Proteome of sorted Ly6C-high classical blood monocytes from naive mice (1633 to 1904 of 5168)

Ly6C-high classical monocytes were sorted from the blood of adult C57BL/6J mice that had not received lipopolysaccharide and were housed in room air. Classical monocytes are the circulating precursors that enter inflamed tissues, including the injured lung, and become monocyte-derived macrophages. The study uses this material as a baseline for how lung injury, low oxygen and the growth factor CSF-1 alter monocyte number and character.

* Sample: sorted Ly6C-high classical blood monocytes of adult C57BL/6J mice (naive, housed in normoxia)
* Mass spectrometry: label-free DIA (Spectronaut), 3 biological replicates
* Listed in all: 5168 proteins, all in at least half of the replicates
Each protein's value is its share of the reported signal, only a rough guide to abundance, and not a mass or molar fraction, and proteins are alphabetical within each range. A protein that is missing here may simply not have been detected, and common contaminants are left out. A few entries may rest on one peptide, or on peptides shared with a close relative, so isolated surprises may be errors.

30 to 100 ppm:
* Aars1
* Acad9
* Acbd3
* Aco1
* Acot11
* Acsl5
* Adam10
* Agtpbp1
* Akap13
* Akap8
* Aldh16a1
* Ankfy1
* Ap3d1
* Apoa1
* Aqr
* Arf4
* Arf6
* Arhgap26
* Arhgap30
* Arid3a
* Arih1
* Arrb2
* Atg3
* Atl3
* Atp6v1d
* Aup1
* Baz1a
* Bcap31
* Bola2
* Bud31
* Cacybp
* Camk2d
* Cbll1
* Ccar2
* Ccdc12
* Ccdc22
* Ccdc93
* Ccs
* Cd2ap
* Cd47
* Cd84
* Cdk11b
* Cdk2
* Cisd2
* Cmas
* Cmc1
* Cnp
* Cntnap2
* Commd2
* Comt
* Copg1
* Cops3
* Cops6
* Cops8
* Cpsf1
* Creld2
* Cryl1
* Cstf3
* Ctbp2
* Cul3
* Cuta
* Cwc15
* Cyb5b
* Cyth1
* Ddx27
* Dis3
* Dnah3
* Dnaja2
* Dnajc7
* Dnttip2
* Drg1
* Dusp23
* Ecpas
* Ehd1
* Eif2b1
* Emc1
* Emc2
* Emg1
* Epb41l2
* Epb42
* Erbin
* Exosc10
* Exosc4
* Fbxl16
* Fcgr1
* Fdps
* Fmr1
* Gak
* Gatad2b
* Gcn1
* Gmfb
* Gna13
* Gpd1l
* Gspt1
* Gtf2b
* Gtf2f1
* H2-K1
* Hat1
* Hgsnat
* Hmgb3
* Hmgn2
* Hmox2
* Hook3
* Hspa14
* Htatsf1
* Ide
* Ifi211
* Igbp1
* Ik
* Impa2
* Isoc1
* Isoc2a
* Jpt2
* Kdm3b
* Klf13
* Kpna3
* Lactb
* Lamtor3
* Lap3
* Lgals9
* Lgalsl2
* Macf1
* Man2a1
* Mapk1ip1l
* Mapkapk2
* Mcts1
* Med12l
* Mesd
* Metap2
* Mia3
* Mri1
* Mrto4
* Msh2
* Msh6
* Mtarc2
* Myg1
* Myo9b
* Naa15
* Nadk
* Ncaph
* Nckap1
* Ndufb3
* Ndufs2
* Ndufs7
* Ndufs8
* Ndufv1
* Nelfb
* Nfkb1
* Nfu1
* Nfyc
* Nmi
* Nop16
* Npepl1
* Npepps
* Nr3c1
* Nup214
* Osbp
* Otub1
* Pacs1
* Palm
* Papola
* Parp14
* Pcbd2
* Pcyox1l
* Pdcd6
* Pgm2
* Pgrmc1
* Pgrmc2
* Pigk
* Pkn1
* Plaa
* Pml
* Pold1
* Pold2
* Polr2c
* Ppp1r7
* Ppp1r9b
* Ppp2r5a
* Ppp2r5c
* Ppp6c
* Ppt1
* Prkaa1
* Prpf4
* Ptk6
* Ptms
* Ptpn12
* Pum3
* Pxn
* Pycr2
* Qdpr
* Rab4b
* Rasgrp2
* Rassf4
* Rbbp7
* Rbm10
* Rcsd1
* Rel
* Rela
* Rfc5
* Rhoa
* Ripk1
* Rnaseh2c
* Rock2
* Rprd1b
* Rps6ka5
* Rrm1
* Rxra
* Safb2
* Sart1
* Scamp3
* Sec11a
* Serf2
* Sfxn1
* Sh3gl1
* Sh3glb1
* Skic8
* Slc25a1
* Slc25a24
* Slc2a3
* Sltm
* Snap23
* Snrpf
* Snx12
* Snx18
* Sort1
* Spta1
* Sptlc2
* Srpra
* Stk3
* Stk38
* Stoml2
* Strap
* Stx11
* Stx12
* Supt4h1a/Supt4h1b
* Supt6h
* Syf2
* Tacc1
* Taok1
* Tgfbi
* Thoc2
* Thoc6
* Tle3
* Tmx4
* Tpp2
* Trim25
* Trip10
* Trnt1
* Tsg101
* Tuba3a
* Txnrd1
* Ubl5
* Ubqln1
* Ubxn1
* Ufc1
* Ufd1
* Ufm1
* Uso1
* Usp9x
* Vat1
* Vcpip1
* Vps26b
* Vps26c
* Vps45
* Vrk2
* Vta1
* Wars1
* Washc4
* Wdr18
* Wdr26
* Wdr5
* Zw10